== A0A131Y9N9 – putative secreted protein precursor, Ixodes ricinus ==

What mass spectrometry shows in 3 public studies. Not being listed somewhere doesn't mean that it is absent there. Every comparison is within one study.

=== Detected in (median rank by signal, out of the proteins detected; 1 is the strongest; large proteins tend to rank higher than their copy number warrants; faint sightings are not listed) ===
- midgut; no. 130 of 430 (3 studies, 120 to 230)

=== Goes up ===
- 1 day of feeding vs unfed [midgut of adult female Ixodes ricinus ticks]: 2× (n=3)
- 3 days of feeding vs unfed [midgut of adult female Ixodes ricinus ticks]: 2.8× (n=3)
- 5 days of feeding vs unfed [midgut of adult female Ixodes ricinus ticks]: 2.7× (n=3)
- 6 days after detachment vs unfed [midgut of adult female Ixodes ricinus ticks]: 2.6× (n=3)